5569899 Uncharacterized protein in Aedes aegypti

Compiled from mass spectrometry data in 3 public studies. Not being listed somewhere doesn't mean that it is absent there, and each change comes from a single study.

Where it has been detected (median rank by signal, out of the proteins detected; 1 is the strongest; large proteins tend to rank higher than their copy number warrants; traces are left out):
• Aag-2 cells; no. 280 of 1400 (1 study)
• embryo (Aedes aegypti with Wolbachia pipientis); no. 360 of 1000 (1 study)
• adult female; no. 240 of 450 (1 study)
• larva; no. 450 of 860 (1 study)
• Aag-2 cells (Aedes aegypti with Chikungunya virus); no. 670 of 1300 (1 study)
• testis (Aedes aegypti with Wolbachia pipientis); no. 920 of 2400 (1 study)